Putative WD repeat protein (CTHT_0047760) in Chaetomium thermophilum

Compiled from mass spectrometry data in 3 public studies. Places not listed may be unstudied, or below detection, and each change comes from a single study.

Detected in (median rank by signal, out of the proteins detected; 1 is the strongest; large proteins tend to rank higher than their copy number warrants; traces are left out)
* cultured cells | rank 2200 of 5000 (1 study)
* mycelium | rank 2000 of 3700 (1 study)

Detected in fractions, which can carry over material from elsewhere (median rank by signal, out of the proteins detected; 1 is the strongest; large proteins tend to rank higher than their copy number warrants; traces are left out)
* cultured cells, high-molecular-weight SEC fractions | rank 810 of 3000 (1 study)